Title: MTOR Serine/threonine-protein kinase mTOR in Homo sapiens (entries 1 to 248 of 746)

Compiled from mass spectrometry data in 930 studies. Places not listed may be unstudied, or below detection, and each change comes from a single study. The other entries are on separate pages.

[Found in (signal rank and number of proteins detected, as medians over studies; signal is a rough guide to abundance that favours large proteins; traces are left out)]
- D283 Med cells | #230 of 9600 (1 study)
- kidney organoids | #160 of 4200 (1 study)
- cervical squamous cell carcinoma cells | #200 of 6300 (1 study)
- cultured breast cell line | #380 of 6900 (1 study)
- LPS141 cells | #400 of 6600 (1 study)
- JJN-3 cells | #480 of 8400 (1 study)
- TEX cells | #470 of 6800 (1 study)
- OCI-Ly1 cells | #560 of 7900 (1 study)
- NCI-H929 cells | #580 of 8500 (1 study)
- articular chondrocytes | #580 of 7200 (1 study)
- iPSC-derived neural cells | #630 of 8300 (1 study)
- LM2 cells | #610 of 7400 (1 study)
- MEL202 R625G-DEG cells | #640 of 7900 (1 study)
- foreskin fibroblasts | #630 of 7200 (1 study)
- HCCLM3 cells | #570 of 5800 (1 study)
- fibroblasts (Homo sapiens with Murine respirovirus) | #670 of 7300 (1 study)
- urothelial cells (Homo sapiens with BK polyomavirus) | #690 of 7500 (1 study)
- embryoid bodies | #680 of 7200 (1 study)
- urothelial cells | #700 of 7500 (1 study)
- BT-20 cells | #740 of 8100 (1 study)
- THP-1 macrophages (Homo sapiens with Vaccinia virus) | #710 of 7200 (1 study)
- Ewing sarcoma cells | #720 of 7300 (1 study)
- CA1 region of hippocampus | #630 of 5300 (1 study)
- soleus muscle | #660 of 5800 (1 study)
- organotypic epidermis | #730 of 6700 (1 study)
- SCaBER cells | #660 of 5400 (1 study)
- iPSC-derived neuronal cells | #790 of 7600 (1 study)
- fibroblasts | #790 of 7300 (3 studies, 670 to 2800)
- MUTZ-3 cells | #620 of 4200 (1 study)
- RC-K8 cells | #850 of 7800 (1 study)
- KBM-7 cells | #850 of 7500 (1 study)
- prefrontal cortex | #910 of 8500 (1 study)
- LS180 cells | #1000 of 11000 (1 study)
- skeletal muscle myotubes | #580 of 3300 (1 study)
- MRC-5 cells (Homo sapiens with Simian adenovirus Y25 with Severe acute respiratory syndrome coronavirus 2) | #790 of 5900 (1 study)
- sperm | #730 of 5000 (3 studies, 720 to 2700)
- low-grade serous ovarian cancer cells | #610 of 3400 (1 study)
- UM-UC-3 cells | #760 of 5200 (1 study)
- A-498 cells | #910 of 7400 (1 study)
- kidney tubular epithelial cells | #1000 of 9200 (1 study)
- iPSC-derived retinal pigment epithelium | #940 of 7600 (1 study)
- BxPC-3 cells | #630 of 3400 (2 studies, 630 to 640)
- menstrual blood-derived mesenchymal stem cells | #390 of 1300 (1 study)
- A549 cells (Homo sapiens with Simian adenovirus Y25 with Severe acute respiratory syndrome coronavirus 2) | #890 of 6400 (1 study)
- retinal pigment epithelium | #950 of 7100 (1 study)
- HPAC cells | #890 of 6100 (1 study)
- NALM-6 cells | #1100 of 8100 (1 study)
- NT2-D1 cells | #830 of 4800 (1 study)
- kidney tubulointerstitium | #980 of 6800 (1 study)
- KM12L4a cells | #910 of 5600 (1 study)
- GSC456 glioblastoma stem cells | #1000 of 7000 (1 study)
- dermal microvascular endothelial cells | #1000 of 6700 (2 studies, 600 to 1400)
- SK-MEL-28 cells | #1300 of 11000 (1 study)
- renal proximal tubular epithelial cells (Homo sapiens with BK polyomavirus) | #1100 of 7500 (1 study)
- mesangial cells | #1000 of 6800 (1 study)
- mammary xenograft tumor (Homo sapiens with Mus musculus) | #1100 of 8100 (1 study)
- renal proximal tubular epithelial cells | #1100 of 7500 (1 study)
- naive pluripotent stem cells | #840 of 4300 (1 study)
- A549-hACE2 cells | #1100 of 6700 (1 study)
- Huh7 cells (Homo sapiens with SARS coronavirus) | #1000 of 6500 (1 study)
- OE33 cells | #960 of 5500 (1 study)
- HFFF-TERT fibroblasts (Homo sapiens with Human betaherpesvirus 5) | #1100 of 7000 (2 studies, 690 to 1500)
- A549-hACE2 cells (Homo sapiens with Severe acute respiratory syndrome coronavirus 2) | #1100 of 6700 (1 study)
- NCI-H1568 cells | #1100 of 7200 (1 study)
- fibroblasts (Homo sapiens with human cytomegalovirus) | #1100 of 6600 (1 study)
- ovarian clear cell carcinoma cells | #1000 of 6100 (1 study)
- OECM-1 cells | #1100 of 6700 (1 study)
- UPMD2 cells | #750 of 3200 (1 study)
- MDA-MB-231-LM2 cells | #1000 of 5600 (1 study)
- 1321N1 cells | #1400 of 11000 (1 study)
- Hep3B2.1-7 cells | #1100 of 6600 (1 study)
- fibroblasts (Homo sapiens with Human betaherpesvirus 5) | #1100 of 6900 (1 study)
- Huh7 cells (Homo sapiens with MERS coronavirus) | #1200 of 6900 (1 study)
- 1BR3-hTERT cells | #1200 of 7400 (1 study)
- kidney cortex | #1100 of 6200 (1 study)
- SNU-423 cells | #1200 of 6600 (1 study)
- HFFF-TERT fibroblasts (Homo sapiens with human cytomegalovirus) | #1100 of 5800 (1 study)
- JSQ-3 cells | #840 of 3300 (1 study)
- entorhinal cortex | #1000 of 4800 (1 study)
- SW480 and SW620 cells | #930 of 3700 (1 study)
- perirhinal cortex | #1100 of 4900 (1 study)
- Ewing sarcoma xenograft tumors (Homo sapiens with Mus musculus) | #1200 of 5600 (1 study)
- COR-L24 cells | #1400 of 8500 (1 study)
- TIG-3 cells | #1300 of 6700 (1 study)
- testis | #1200 of 5700 (1 study)
- pancreatic neuroendocrine neoplasm | #1300 of 7000 (1 study)
- iPSC-derived midbrain progenitor cells | #1300 of 6700 (1 study)
- HFFF2 cells (Homo sapiens with Human betaherpesvirus 5) | #1300 of 6800 (1 study)
- differentiated neural progenitor cells | #1200 of 5900 (1 study)
- LNCaP AI cells | #1300 of 6700 (1 study)
- pericytes | #1300 of 6500 (1 study)
- HFFF2 cells | #1400 of 6700 (1 study)
- T24 cells | #1500 of 7700 (2 studies, 650 to 2300)
- cultured cancer cells | #1500 of 8300 (1 study)
- iPSC-derived cardioids | #1100 of 4600 (1 study)
- synovial membrane | #1400 of 7000 (1 study)
- blood platelets | #1000 of 3700 (2 studies, 860 to 1200)
- iPSC-derived astrocytes (Homo sapiens with JC polyomavirus) | #1500 of 7600 (1 study)
- cancer cell lines | #1400 of 6900 (2 studies)
- osteosarcoma cells | #1400 of 7100 (1 study)
- MDA-MB-468 cells | #1300 of 6200 (4 studies, 980 to 2200)
- MCF7 and T47D cells | #1500 of 7400 (1 study)
- blood | #990 of 3400 (1 study)
- lentoid bodies | #1600 of 8700 (1 study)
- skeletal muscle fibers | #930 of 2800 (2 studies, 750 to 1100)
- iPSC-derived macrophages | #1500 of 7200 (2 studies, 1400 to 1600)
- osteoblasts | #1500 of 7100 (1 study)
- OKF6/TERT1 cells | #1200 of 4100 (1 study)
- placenta barrier model | #1500 of 7000 (1 study)
- giant cell tumor of bone cells | #1500 of 7000 (1 study)
- HL-60 cells | #1400 of 5700 (3 studies, 720 to 2000)
- melanoma | #1600 of 7400 (2 studies, 1100 to 2000)
- Kasumi-1 cells | #1200 of 4500 (3 studies, 1100 to 1500)
- cholangiocytes | #1600 of 7500 (1 study)
- TT cells | #1700 of 8100 (1 study)
- mesenchymal stem cells | #1500 of 6900 (2 studies, 760 to 2300)
- A673 cells | #1400 of 5900 (2 studies, 1000 to 1800)
- liver sinusoidal endothelial cells | #1500 of 6800 (1 study)
- SaOS-2 cells | #1400 of 5400 (2 studies, 660 to 2100)
- H4 cells | #1300 of 5100 (1 study)
- UPMM3 cells | #1100 of 3200 (1 study)
- hESC-derived organoids | #1600 of 7200 (1 study)
- BJ fibroblasts | #950 of 2500 (1 study)
- embryonic stem cells | #1600 of 7200 (5 studies, 1300 to 4400)
- left ventricle myocardium | #990 of 2700 (1 study)
- HFFF-TERT fibroblasts | #1600 of 6900 (2 studies, 920 to 2300)
- MKL-1 cells (Homo sapiens with Merkel cell polyomavirus) | #1200 of 3900 (1 study)
- hepatocyte-like cells | #1100 of 3300 (1 study)
- LM3 cells | #1400 of 5300 (1 study)
- 293T cells | #1700 of 7600 (1 study)
- patient-derived tumoroids | #1600 of 6600 (1 study)
- SCC13 cells | #1300 of 4400 (1 study)
- peripheral blood mononuclear cells | #1600 of 6100 (4 studies, 1000 to 4100)
- SW1990 cells | #1700 of 7000 (1 study)
- 293T cells (Homo sapiens with Severe acute respiratory syndrome coronavirus 2) | #1700 of 7600 (1 study)
- hepatic progenitor cells | #1200 of 3400 (1 study)
- A549 cells (Homo sapiens with Influenza B virus) | #1500 of 5300 (1 study)
- T-ALL cells | #1700 of 7500 (1 study)
- Ishikawa cells | #1700 of 6800 (1 study)
- BT-549 cells | #1500 of 5900 (4 studies, 610 to 2400)
- bronchial epithelial cells | #1500 of 5500 (1 study)
- induced neurons | #1800 of 7600 (3 studies, 1000 to 2100)
- HFFF-TERT fibroblasts (Homo sapiens with Vaccinia virus) | #1700 of 6900 (2 studies, 1000 to 2400)
- femoral artery | #1200 of 3600 (1 study)
- A549 cells (Homo sapiens with Human adenovirus C serotype 5) | #1500 of 5600 (1 study)
- bronchial epithelial cells (Homo sapiens with Severe acute respiratory syndrome coronavirus 2) | #1500 of 5400 (1 study)
- U1 cells (Homo sapiens with Human immunodeficiency virus 1) | #1700 of 6400 (1 study)
- bronchial epithelial cells (Homo sapiens with Severe acute respiratory syndrome-related coronavirus) | #1500 of 5400 (1 study)
- premotor cortex | #1300 of 3700 (1 study)
- iPSC-derived cardiac cells | #1700 of 6800 (1 study)
- KYSE-270 cells | #1900 of 8300 (1 study)
- U937 cells | #1600 of 5800 (5 studies, 880 to 2300)
- NCI-H660 cells | #2000 of 9500 (1 study)
- UPMM2 cells | #1100 of 3000 (1 study)
- Mono-Mac-6 cells | #1600 of 6000 (1 study)
- OVCAR-8 cells | #1700 of 6300 (2 studies, 1500 to 1900)
- RCC4 cells | #1700 of 6300 (1 study)
- midbrain organoids | #1700 of 6300 (1 study)
- endothelial colony forming cells | #1900 of 8300 (1 study)
- NB1 cells | #1900 of 8300 (2 studies, 1200 to 2700)
- peripheral blood AML blasts | #1600 of 5500 (1 study)
- medulloblastoma | #1900 of 7700 (2 studies, 1600 to 2100)
- skin organoid epidermis | #1800 of 7100 (1 study)
- MM6 cells | #1600 of 5900 (1 study)
- LX-2 cells | #1800 of 7300 (2 studies, 1200 to 2400)
- 92-1 cells | #1200 of 2900 (1 study)
- Panc 10.05 cells | #1600 of 5500 (1 study)
- coronary artery smooth muscle cells | #1300 of 3700 (2 studies, 970 to 1700)
- A1847 cells | #1400 of 4400 (1 study)
- heart left ventricle | #1600 of 5500 (3 studies, 1400 to 2100)
- ARPE-19 cells | #1800 of 6600 (2 studies, 730 to 2800)
- ovarian tumor | #1900 of 7300 (3 studies, 1700 to 3300)
- iPSC-derived cortical neurons | #1600 of 5500 (2 studies, 620 to 2600)
- HT-1080 cells | #2000 of 8200 (3 studies, 1400 to 2300)
- K029A cells | #1800 of 6600 (1 study)
- liver spheroids | #1700 of 5900 (1 study)
- cancer-associated fibroblasts | #1800 of 6700 (2 studies, 1300 to 2400)
- Capan-2 cells | #1600 of 4900 (1 study)
- SET-2 cells | #1700 of 5900 (1 study)
- U-87 MG cells | #1600 of 5200 (4 studies, 1400 to 3000)
- intermediate monocytes | #1400 of 4100 (1 study)
- kidney tubules | #1600 of 5000 (1 study)
- SW1710 cells | #1100 of 2500 (1 study)
- T47D cells | #1700 of 5600 (5 studies, 900 to 2800)
- MCF-7 cells | #1800 of 6500 (18 studies, middle half 1100 to 2400)
- SKOV3-IP1 cells | #1800 of 6300 (1 study)
- CD34+ hematopoietic stem/progenitor cells | #1900 of 7000 (1 study)
- MRC-5 cells | #1600 of 4700 (2 studies, 800 to 2300)
- bone marrow mesenchymal stem cells | #1700 of 5500 (2 studies, 1400 to 2000)
- SK-OV-3 cells | #1600 of 4800 (3 studies, 1400 to 2600)
- MIA PaCa-2 cells | #1800 of 6100 (8 studies, middle half 1200 to 2800)
- GAMG cells | #1900 of 7000 (2 studies)
- SK-BR-3 cells | #1500 of 4400 (2 studies, 800 to 2300)
- colorectal cancer organoids | #1800 of 6300 (2 studies, 1100 to 2600)
- cortical organoids | #1600 of 4900 (3 studies, 610 to 1800)
- Huh7 cells (Homo sapiens with Severe acute respiratory syndrome coronavirus 2) | #2000 of 7600 (1 study)
- HEL92.1.7 cells | #1800 of 5800 (1 study)
- Huh7 cells | #2000 of 7500 (8 studies, middle half 1800 to 3900)
- bladder cancer cell lines | #1600 of 4900 (1 study)
- LGG275 astrocytoma cells | #1700 of 5300 (1 study)
- pericytes (Homo sapiens with Human immunodeficiency virus 1 with Severe acute respiratory syndrome coronavirus 2) | #1900 of 6500 (1 study)
- valve interstitial cells | #2000 of 7600 (1 study)
- medulloblastoma tumor | #2100 of 8300 (1 study)
- N/TERT keratinocytes | #1600 of 4700 (1 study)
- peripheral blood leukemia cells | #1800 of 5600 (3 studies, 1700 to 1900)
- Huh7 xenograft tumor (Homo sapiens with Mus musculus) | #1600 of 4400 (1 study)
- UT-7 cells | #1800 of 5900 (1 study)
- THP-1 cells (Homo sapiens with Semliki Forest virus) | #1700 of 4900 (1 study)
- breast tumor | #1600 of 4500 (4 studies, 940 to 2200)
- SNU-C5 cells (Homo sapiens with Escherichia coli) | #2300 of 9100 (1 study)
- synovial fibroblasts | #1900 of 6000 (1 study)
- SUM159PT cells | #1900 of 6000 (4 studies, 890 to 2900)
- GP2d cells | #1900 of 6200 (1 study)
- HCT116 cells | #1800 of 5800 (27 studies, middle half 1100 to 2500)
- LS1034 cells | #2100 of 7900 (1 study)
- tumor | #1900 of 6200 (1 study)
- Hs 578T cells | #1800 of 5600 (2 studies, 1700 to 1900)
- LP-1 cells | #2200 of 8100 (1 study)
- enteroids | #1900 of 6300 (1 study)
- HFF-1 cells | #2000 of 7200 (2 studies, 1700 to 2400)
- platelets | #1400 of 3500 (3 studies, 420 to 2000)
- ML-2 cells | #1900 of 5800 (1 study)
- pericytes (Homo sapiens with Severe acute respiratory syndrome coronavirus 2) | #2000 of 6500 (1 study)
- BLM cells | #2100 of 7700 (1 study)
- AML cells | #1900 of 5800 (4 studies, 940 to 3400)
- iPSC-derived microglia | #2000 of 6700 (2 studies, 1100 to 2900)
- KG-1 cells | #1900 of 6000 (1 study)
- KM12 cells | #1800 of 5500 (2 studies, 1400 to 2300)
- hTERT RPE-1 cells | #2100 of 7100 (3 studies, 690 to 2400)
- OPM-2 cells | #2200 of 8100 (1 study)
- intestinal epithelial cell monolayers | #1800 of 5500 (1 study)
- JeKo-1 cells | #1900 of 5500 (1 study)
- PL-21 cells | #1900 of 5700 (1 study)
- SNU-C5 cells | #2200 of 8000 (1 study)
- Calu-3 cells (Homo sapiens with Severe acute respiratory syndrome coronavirus 2) | #2200 of 7400 (3 studies, 1400 to 4100)
- RS4;11 cells | #1900 of 5800 (1 study)
- intestine | #1300 of 2600 (1 study)
- HFF-1 cells (Homo sapiens with Human betaherpesvirus 5) | #1800 of 5100 (1 study)
- AsPC-1 cells | #1800 of 5300 (2 studies, 1500 to 2200)
- iPSC-derived myoblasts | #1900 of 5700 (1 study)
- SU.86.86 cells | #2300 of 7900 (1 study)
- cerebral organoids | #2100 of 6800 (5 studies, 1900 to 3000)
- brain | #1700 of 4500 (4 studies, 1400 to 2500)
- A549-ACE2 cells | #1900 of 5700 (3 studies, 1600 to 3700)
- BJ-5ta cells | #2100 of 6400 (1 study)
- endothelial cells | #1700 of 4300 (1 study)
- NCH82 cells | #1300 of 2600 (1 study)
- A375 cells | #2000 of 6100 (11 studies, middle half 1500 to 2400)